## GRAMD2A GRAM domain-containing protein 2A, Homo sapiens

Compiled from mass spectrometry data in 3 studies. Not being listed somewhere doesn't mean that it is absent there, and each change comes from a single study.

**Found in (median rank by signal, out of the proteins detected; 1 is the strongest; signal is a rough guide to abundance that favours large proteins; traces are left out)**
- NCI-H1568 cells  no. 4800 of 7200 (1 study)
- BT-20 cells  no. 5500 of 8100 (1 study)

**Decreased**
- squamous cell carcinoma vs adenocarcinoma — early-stage non-small cell lung cancer tumours — 1.4x (n=32)
- large cell carcinoma vs adenocarcinoma — early-stage non-small cell lung cancer tumours — 1.3x (n=22)